== CYBB, FAD-binding FR-type domain-containing protein in Gallus gallus ==

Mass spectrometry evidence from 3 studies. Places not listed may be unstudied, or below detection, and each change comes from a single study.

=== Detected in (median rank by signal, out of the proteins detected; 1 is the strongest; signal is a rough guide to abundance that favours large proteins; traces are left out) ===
- bursa of Fabricius (Gallus gallus with Reticuloendotheliosis virus) — #2200 of 5600 (1 study)
- DT40 cells — #2600 of 4100 (1 study)

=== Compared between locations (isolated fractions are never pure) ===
- migrasomes (collagen) vs cell body — Gallus gallus embryo cells — 3x higher (n=3)